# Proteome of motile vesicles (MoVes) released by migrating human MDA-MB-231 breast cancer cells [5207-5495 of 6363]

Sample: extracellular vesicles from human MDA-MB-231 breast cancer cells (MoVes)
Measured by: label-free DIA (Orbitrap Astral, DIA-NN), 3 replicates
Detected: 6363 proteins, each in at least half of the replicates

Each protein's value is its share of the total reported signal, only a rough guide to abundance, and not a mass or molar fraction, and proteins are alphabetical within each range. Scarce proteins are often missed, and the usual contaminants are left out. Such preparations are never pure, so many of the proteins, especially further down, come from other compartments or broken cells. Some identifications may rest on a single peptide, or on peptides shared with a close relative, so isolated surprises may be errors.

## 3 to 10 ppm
gene,name,usual_location
AADAT,"Kynurenine/alpha-aminoadipate aminotransferase, mitochondrial",mitochondrion
AAR2,Protein AAR2 homolog,
AGAP1,"Arf-GAP with GTPase, ANK repeat and PH domain-containing protein 1",cytoplasm
AGO1,Protein argonaute-1,cytoplasm and p-body
AHCYL2,Adenosylhomocysteinase 3,cytoplasm and microsome
AJUBA,LIM domain-containing protein ajuba,cytoplasm and cytoskeleton
AKAP10,"A-kinase anchor protein 10, mitochondrial",mitochondrion and membrane
ALDH1A3,Retinaldehyde dehydrogenase 3,cytoplasm
AMIGO1,Amphoterin-induced protein 1,cell membrane and perikaryon
ANGPTL3,Angiopoietin-related protein 3,secreted and cell projection
ANKRD46,Ankyrin repeat domain-containing protein 46,membrane
ANKZF1,tRNA endonuclease ANKZF1,cytoplasm
ANO1,Anoctamin-1,apical cell membrane and presynapse
AP5B1,AP-5 complex subunit beta-1,
APAF1,Apoptotic protease-activating factor 1,cytoplasm
APBB1,Amyloid beta precursor protein binding family B member 1,cell membrane and cytoplasm
APIP,Methylthioribulose-1-phosphate dehydratase,cytoplasm
APOBEC3C,DNA dC->dU-editing enzyme APOBEC-3C,nucleus and cytoplasm
ARAP3,"Arf-GAP with Rho-GAP domain, ANK repeat and PH domain-containing protein 3",cytoplasm and cytoskeleton
ARHGAP39,Rho GTPase-activating protein 39,nucleus
ARL2BP,ADP-ribosylation factor-like protein 2-binding protein,cytoplasm and mitochondrion
ASH2L,Set1/Ash2 histone methyltransferase complex subunit ASH2,nucleus
ASMTL,Probable bifunctional dTTP/UTP pyrophosphatase/methyltransferase protein,
ATG2B,Autophagy-related protein 2 homolog B,preautophagosomal structure membrane and lipid droplet
ATL1,Atlastin-1,endoplasmic reticulum and Golgi
BAIAP2L1,BAR/IMD domain-containing adapter protein 2-like 1,cytoplasm and cytoskeleton
BLOC1S4,Biogenesis of lysosome-related organelles complex 1 subunit 4,cytoplasm
BLTP3B,Bridge-like lipid transfer protein family member 3B,cytoplasm and cytosol
BMP4,Bone morphogenetic protein 4,secreted and extracellular space
BOLA2,BolA-like protein 2,cytoplasm and nucleus
BOP1,Ribosome biogenesis protein BOP1,nucleus and nucleolus
CACUL1,CDK2-associated and cullin domain-containing protein 1,
CALCOCO1,Calcium-binding and coiled-coil domain-containing protein 1,cytoplasm and nucleus
CASKIN2,Caskin-2,cytoplasm
CCDC25,Coiled-coil domain-containing protein 25,cell membrane and endomembrane system
CCDC85C,Coiled-coil domain-containing protein 85C,cell junction and tight junction
CDAN1,Codanin-1,cytoplasm and nucleus
CDK9,Cyclin-dependent kinase 9,nucleus and cytoplasm
CEP44,Centrosomal protein of 44 kDa,cytoplasm and cytoskeleton
CEP76,Centrosomal protein of 76 kDa,cytoplasm and cytoskeleton
CEP85,Centrosomal protein of 85 kDa,cytoplasm and cytoskeleton
CHMP1B,Charged multivesicular body protein 1b,cytoplasm and cytosol
CIAO3,Cytosolic iron-sulfur assembly component 3,
CKS1B,Cyclin-dependent kinases regulatory subunit 1,
CMAS,N-acylneuraminate cytidylyltransferase,nucleus
CNIH1,Protein cornichon homolog 1,endoplasmic reticulum and Golgi
CNOT6L,CCR4-NOT transcription complex subunit 6-like,cytoplasm and nucleus
COG6,Conserved oligomeric Golgi complex subunit 6,Golgi
COL2A1,Collagen alpha-1(II) chain,secreted and extracellular space
CPVL,Probable serine carboxypeptidase CPVL,
CTR9,RNA polymerase-associated protein CTR9 homolog,nucleus
CYTH2,Cytohesin-2,cell membrane and cytoplasm
DAB2,Disabled homolog 2,cytoplasm and cytoplasmic vesicle
DCUN1D5,DCN1-like protein 5,nucleus and cytoplasm
DDX10,Probable ATP-dependent RNA helicase DDX10,cytoplasm and nucleus
DDX23,Probable ATP-dependent RNA helicase DDX23,nucleus and chromosome
DENND11,DENN domain-containing protein 11,
DENND2B,DENN domain-containing protein 2B,cytoplasm and cell cortex
DHRS13,Dehydrogenase/reductase SDR family member 13,secreted
DHX16,Pre-mRNA-splicing factor ATP-dependent RNA helicase DHX16,nucleus and nucleoplasm
DHX38,Pre-mRNA-splicing factor ATP-dependent RNA helicase PRP16,nucleus
DHX8,ATP-dependent RNA helicase DHX8,nucleus
DNAJB2,DnaJ homolog subfamily B member 2,cytoplasm and nucleus
DOHH,Deoxyhypusine hydroxylase,
DPH1,2-(3-amino-3-carboxypropyl)histidine synthase subunit 1,nucleus and cytoplasm
DPH2,2-(3-amino-3-carboxypropyl)histidine synthase subunit 2,
EFNB1,Ephrin-B1,cell membrane and membrane raft
EFNB2,Ephrin-B2,cell membrane and cell junction
EIF1AD,Probable RNA-binding protein EIF1AD,nucleus
EMB,Embigin,cell membrane and synapse
EMG1,Ribosomal RNA small subunit methyltransferase NEP1,nucleus and nucleolus
EPHX2,Bifunctional epoxide hydrolase 2,cytoplasm and peroxisome
EPN2,Epsin-2,cytoplasm and cytoplasmic vesicle
ERO1B,ERO1-like protein beta,endoplasmic reticulum
ESPL1,Separin,cytoplasm and nucleus
EXOSC1,Exosome complex component CSL4,nucleus and nucleolus
EXOSC8,Exosome complex component RRP43,cytoplasm and nucleus
EXOSC9,Exosome complex component RRP45,cytoplasm and nucleus
FADS3,Fatty acid desaturase 3,endoplasmic reticulum
FAM171A2,Protein FAM171A2,membrane
FAM174A,Membrane protein FAM174A,membrane
FAM50A,Protein FAM50A,nucleus
FBXO22,F-box only protein 22,cytoplasm and nucleus
FBXW8,F-box/WD repeat-containing protein 8,cytoplasm and perinuclear region
FKBP7,Peptidyl-prolyl cis-trans isomerase FKBP7,endoplasmic reticulum
FLVCR2,Choline/ethanolamine transporter FLVCR2,cell membrane and mitochondrion
FN3KRP,Ketosamine-3-kinase,
G3BP2,Ras GTPase-activating protein-binding protein 2,cytoplasm and stress granule
GATAD2B,Transcriptional repressor p66-beta,nucleus and chromosome
GDF15,Growth/differentiation factor 15,secreted
GGA2,ADP-ribosylation factor-binding protein GGA2,Golgi and endosome membrane
GGPS1,Geranylgeranyl pyrophosphate synthase,cytoplasm and perinuclear region
GJB2,Gap junction beta-2 protein,cell membrane and cell junction
GLB1L2,Beta-galactosidase-1-like protein 2,secreted
GNB1L,Guanine nucleotide-binding protein subunit beta-like protein 1,cytoplasm and nucleus
GOLGA4,Golgin subfamily A member 4,cytoplasm and Golgi
GOLGA5,Golgin subfamily A member 5,Golgi
GOLGB1,Golgin subfamily B member 1,Golgi
GOLPH3L,Golgi phosphoprotein 3-like,Golgi
GRK5,G protein-coupled receptor kinase 5,cytoplasm and nucleus
GSTM2,Glutathione S-transferase Mu 2,cytoplasm
GSTM4,Glutathione S-transferase Mu 4,cytoplasm
GSTT2,Glutathione S-transferase theta-2,cytoplasm and cytosol
GTF2A1,Transcription initiation factor IIA subunit 1,nucleus
H1-0,Histone H1.0,nucleus and chromosome
H1-5,Histone H1.5,nucleus and chromosome
HAUS8,HAUS augmin-like complex subunit 8,cytoplasm and cytoskeleton
HEATR3,HEAT repeat-containing protein 3,
HECTD4,Probable E3 ubiquitin-protein ligase HECTD4,membrane
HINT3,Adenosine 5'-monophosphoramidase HINT3,cytoplasm and nucleus
HLA-F,"HLA class I histocompatibility antigen, alpha chain F",cell membrane and early endosome membrane
HMGB2,High mobility group protein B2,nucleus and chromosome
HNRNPH2,Heterogeneous nuclear ribonucleoprotein H2,nucleus and nucleoplasm
HP1BP3,Heterochromatin protein 1-binding protein 3,nucleus and chromosome
HPS5,BLOC-2 complex member HPS5,cytoplasm and cytosol
HYPK,Huntingtin-interacting protein K,nucleus and cytoplasm
ICOSLG,ICOS ligand,cell membrane
IDUA,Alpha-L-iduronidase,lysosome
IFT27,Intraflagellar transport protein 27 homolog,cell projection and cilium
IGFBP6,Insulin-like growth factor-binding protein 6,secreted
IL15RA,Interleukin-15 receptor subunit alpha,membrane and nucleus
INTS7,Integrator complex subunit 7,nucleus and chromosome
IREB2,Iron-responsive element-binding protein 2,cytoplasm
JAG1,Protein jagged-1,membrane and cell membrane
KDM1A,Lysine-specific histone demethylase 1A,nucleus and chromosome
KIF13A,Kinesin-like protein KIF13A,cytoplasm and cytoskeleton
LGMN,Legumain,lysosome
LIMCH1,LIM and calponin homology domains-containing protein 1,cytoplasm and cytoskeleton
LIPH,Lipase member H,secreted and cell membrane
LMBRD2,G-protein coupled receptor-associated protein LMBRD2,cell membrane
LNX2,Ligand of Numb protein X 2,
LRCH4,Leucine-rich repeat and calponin homology domain-containing protein 4,cell membrane
LRFN3,Leucine-rich repeat and fibronectin type-III domain-containing protein 3,cell membrane and cell projection
LY75,Lymphocyte antigen 75,membrane
LZTR1,Leucine-zipper-like transcriptional regulator 1,endomembrane system and recycling endosome
MACROH2A2,Core histone macro-H2A.2,nucleus and chromosome
MAP3K11,Mitogen-activated protein kinase kinase kinase 11,cytoplasm and cytoskeleton
MARF1,Meiosis regulator and mRNA stability factor 1,peroxisome
MARK1,Serine/threonine-protein kinase MARK1,cell membrane and cytoplasm
MED14,Mediator of RNA polymerase II transcription subunit 14,nucleus
MED17,Mediator of RNA polymerase II transcription subunit 17,nucleus
MED23,Mediator of RNA polymerase II transcription subunit 23,nucleus
METTL15,12S rRNA N(4)-cytidine methyltransferase METTL15,mitochondrion
MINDY1,Ubiquitin carboxyl-terminal hydrolase MINDY-1,
MINDY3,Ubiquitin carboxyl-terminal hydrolase MINDY-3,nucleus
MKRN2,E3 ubiquitin-protein ligase makorin-2,cytoplasm and nucleus
MMS22L,Protein MMS22-like,nucleus and chromosome
MOCS2,Molybdopterin synthase catalytic subunit,cytoplasm and cytosol
MRE11,Double-strand break repair protein MRE11,nucleus and chromosome
MRI1,Methylthioribose-1-phosphate isomerase,nucleus and cytoplasm
MTA1,Metastasis-associated protein MTA1,nucleus and cytoplasm
MTCL2,Microtubule cross-linking factor 2,cytoplasm and cytoskeleton
MTMR4,"Phosphatidylinositol-3,5-bisphosphate 3-phosphatase MTMR4",early endosome membrane and recycling endosome membrane
MTMR9,Myotubularin-related protein 9,cytoplasm and cell projection
MTRR,Methionine synthase reductase,cytoplasm
MXRA7,Matrix-remodeling-associated protein 7,membrane
MYL6B,Myosin light chain 6B,
MYO10,Unconventional myosin-X,cytoplasm and cytosol
NACC1,Nucleus accumbens-associated protein 1,nucleus and cytoplasm
NAT1,Arylamine N-acetyltransferase 1,cytoplasm
NAV3,Neuron navigator 3,nucleus
NBN,Nibrin,nucleus and chromosome
NECTIN1,Nectin-1,cell membrane and cell junction
NELFB,Negative elongation factor B,nucleus
NEURL4,Neuralized-like protein 4,cytoplasm and cytoskeleton
NIPA2,Magnesium transporter NIPA2,cell membrane and early endosome
NLE1,Notchless protein homolog 1,nucleus and nucleolus
NOC2L,Nucleolar complex protein 2 homolog,nucleus and nucleoplasm
NOC3L,Nucleolar complex protein 3 homolog,nucleus and nucleolus
NOG,Noggin,secreted
NQO1,NAD(P)H dehydrogenase [quinone] 1,cytoplasm and cytosol
NR2F2,COUP transcription factor 2,nucleus
NUMA1,Nuclear mitotic apparatus protein 1,nucleus and nucleoplasm
OSBP2,Oxysterol-binding protein 2,membrane and cytoplasmic vesicle
PARVB,Beta-parvin,cell junction and focal adhesion
PAXBP1,PAX3- and PAX7-binding protein 1,nucleus
PBLD,Phenazine biosynthesis-like domain-containing protein,
PCDHB11,Protocadherin beta-11,cell membrane
PCSK9,Proprotein convertase subtilisin/kexin type 9,cytoplasm and secreted
PDGFC,Platelet-derived growth factor C,cytoplasm and cytosol
PDS5B,Sister chromatid cohesion protein PDS5 homolog B,nucleus
PEX6,Peroxisomal ATPase PEX6,cytoplasm and cytosol
PHAX,Phosphorylated adapter RNA export protein,nucleus and nucleoplasm
PIGQ,Phosphatidylinositol N-acetylglucosaminyltransferase subunit Q,membrane
PLAAT2,Phospholipase A and acyltransferase 2,cytoplasm and membrane
PLCXD1,PI-PLC X domain-containing protein 1,cytoplasm
PLEKHA2,Pleckstrin homology domain-containing family A member 2,cytoplasm and cell membrane
PLIN2,Perilipin-2,membrane and lipid droplet
POLA2,DNA polymerase alpha subunit B,nucleus
POLR3A,DNA-directed RNA polymerase III subunit RPC1,nucleus and cytoplasm
PPIL4,Peptidyl-prolyl cis-trans isomerase-like 4,nucleus
PPP4R3A,Serine/threonine-protein phosphatase 4 regulatory subunit 3A,cytoplasm and cytoskeleton
PPWD1,Peptidylprolyl isomerase domain and WD repeat-containing protein 1,nucleus
PRIM1,DNA primase small subunit,
PRIM2,DNA primase large subunit,
PRKRA,Interferon-inducible double-stranded RNA-dependent protein kinase activator A,cytoplasm and perinuclear region
PRPF38A,Pre-mRNA-splicing factor 38A,nucleus
PRR11,Proline-rich protein 11,cytoplasm and nucleus
PRUNE1,Exopolyphosphatase PRUNE1,cytoplasm and nucleus
PWP1,Periodic tryptophan protein 1 homolog,nucleus and nucleolus
PYCR3,Pyrroline-5-carboxylate reductase 3,cytoplasm
RABEPK,Rab9 effector protein with kelch motifs,cytoplasm and endosome membrane
RABGAP1L,Rab GTPase-activating protein 1-like,cytoplasmic vesicle and early endosome
RCC1,Regulator of chromosome condensation,nucleus and chromosome
RCCD1,RCC1 domain-containing protein 1,chromosome
RCL1,RNA 3'-terminal phosphate cyclase-like protein,nucleus and nucleolus
RELCH,RAB11-binding protein RELCH,recycling endosome and Golgi
RGS10,Regulator of G-protein signaling 10,cytoplasm and cytosol
RIF1,Telomere-associated protein RIF1,nucleus and chromosome
RIOK1,Serine/threonine-protein kinase RIO1,cytoplasm and cytosol
RIOK2,Serine/threonine-protein kinase RIO2,cytoplasm
RNF19A,E3 ubiquitin-protein ligase RNF19A,membrane and cytoplasm
RPS24,Small ribosomal subunit protein eS24,cytoplasm and nucleus
RTF1,RNA polymerase-associated protein RTF1 homolog,nucleus and nucleoplasm
RUSC1,AP-4 complex accessory subunit RUSC1,cytoplasm and nucleus
S100A14,Protein S100-A14,cytoplasm
S1PR1,Sphingosine 1-phosphate receptor 1,cell membrane and endosome
S1PR2,Sphingosine 1-phosphate receptor 2,cell membrane
SAC3D1,SAC3 domain-containing protein 1,cytoplasm and cytoskeleton
SDC2,Syndecan-2,membrane
SECTM1,Secreted and transmembrane protein 1,cell membrane and secreted
SERINC5,Serine incorporator 5,cell membrane and cytoplasm
SERPINA12,Serpin A12,secreted
SF1,Splicing factor 1,nucleus
SF3A1,Splicing factor 3A subunit 1,nucleus
SGTB,Small glutamine-rich tetratricopeptide repeat-containing protein beta,
SH3PXD2A,SH3 and PX domain-containing protein 2A,cytoplasm and cell projection
SH3TC2,SH3 domain and tetratricopeptide repeat-containing protein 2,
SHARPIN,Sharpin,cytoplasm and cytosol
SIAE,Sialate O-acetylesterase,lysosome and cytoplasm
SIPA1L1,Signal-induced proliferation-associated 1-like protein 1,cytoplasm and cytoskeleton
SLC10A3,P3 protein,membrane
SLC1A3,Excitatory amino acid transporter 1,cell membrane
SLC26A11,Sodium-independent sulfate anion transporter,cell membrane and lysosome
SLC35F5,Solute carrier family 35 member F5,membrane
SLC39A7,Zinc transporter SLC39A7,endoplasmic reticulum and Golgi
SLFN5,Schlafen family member 5,
SMARCA4,SWI/SNF-related matrix-associated actin-dependent regulator of chromatin subfamily A member 4,nucleus
SMG9,Nonsense-mediated mRNA decay factor SMG9,
SNRPC,U1 small nuclear ribonucleoprotein C,nucleus
SNX15,Sorting nexin-15,cytoplasm and membrane
SNX4,Sorting nexin-4,early endosome membrane
SOS1,Son of sevenless homolog 1,
SRSF5,Serine/arginine-rich splicing factor 5,nucleus
SSU72,RNA polymerase II subunit A C-terminal domain phosphatase SSU72,nucleus and cytoplasm
STK3,Serine/threonine-protein kinase 3,cytoplasm and nucleus
SULT1E1,Sulfotransferase 1E1,cytoplasm and cytosol
TCAIM,"T-cell activation inhibitor, mitochondrial",mitochondrion
TCEA1,Transcription elongation factor A protein 1,nucleus
TDP2,Tyrosyl-DNA phosphodiesterase 2,nucleus and pml body
TENM3,Teneurin-3,cell membrane and cell projection
TEX2,Testis-expressed protein 2,endoplasmic reticulum and nucleus
TGFBRAP1,Transforming growth factor-beta receptor-associated protein 1,cytoplasm and early endosome
THSD4,Thrombospondin type-1 domain-containing protein 4,secreted and extracellular space
TMED8,Protein TMED8,
TNFRSF10D,Tumor necrosis factor receptor superfamily member 10D,membrane
TRA2B,Transformer-2 protein homolog beta,nucleus
TRAF6,TNF receptor-associated factor 6,cytoplasm and cell cortex
TRAPPC12,Trafficking protein particle complex subunit 12,endoplasmic reticulum and nucleus
TRAPPC8,Trafficking protein particle complex subunit 8,Golgi
TRAPPC9,Trafficking protein particle complex subunit 9,Golgi and endoplasmic reticulum
TRIM3,Tripartite motif-containing protein 3,cytoplasm and early endosome
TRIM5,Tripartite motif-containing protein 5,cytoplasm and nucleus
TRMT11,tRNA (guanine(10)-N(2))-methyltransferase TRMT11,cytoplasm
TRRAP,Transformation/transcription domain-associated protein,nucleus
TSC22D1,TSC22 domain family protein 1,cytoplasm and nucleus
TSR3,18S rRNA aminocarboxypropyltransferase,cytoplasm
TTF2,Transcription termination factor 2,cytoplasm and nucleus
TXNDC11,Thioredoxin domain-containing protein 11,endoplasmic reticulum
UBA5,Ubiquitin-like modifier-activating enzyme 5,cytoplasm and nucleus
UBE2V2,Ubiquitin-conjugating enzyme E2 variant 2,
UBE3B,Ubiquitin-protein ligase E3B,postsynaptic density
UBQLN2,Ubiquilin-2,cytoplasm and nucleus
ULK3,Serine/threonine-protein kinase ULK3,cytoplasm
URI1,Unconventional prefoldin RPB5 interactor 1,nucleus and cytoplasm
USP39,Ubiquitin carboxyl-terminal hydrolase 39,nucleus
VCAM1,Vascular cell adhesion protein 1,cell membrane and secreted
VIPAS39,Spermatogenesis-defective protein 39 homolog,cytoplasm and cytoplasmic vesicle
VMA12,Vacuolar ATPase assembly protein VMA12,cytoplasmic vesicle and copi-coated vesicle membrane
VPS39,Vam6/Vps39-like protein,cytoplasm and lysosome
WDR5,WD repeat-containing protein 5,nucleus
WDR82,WD repeat-containing protein 82,nucleus and chromosome
WNT5B,Protein Wnt-5b,secreted and extracellular space
XAGE1A,X antigen family member 1,
YTHDC1,YTH domain-containing protein 1,nucleus
ZC3H7A,Zinc finger CCCH domain-containing protein 7A,nucleus
ZDHHC12,Palmitoyltransferase ZDHHC12,Golgi and endoplasmic reticulum
ZDHHC2,Palmitoyltransferase ZDHHC2,postsynaptic density and postsynaptic recycling endosome membrane
ZFYVE26,Zinc finger FYVE domain-containing protein 26,cytoplasm and cytoskeleton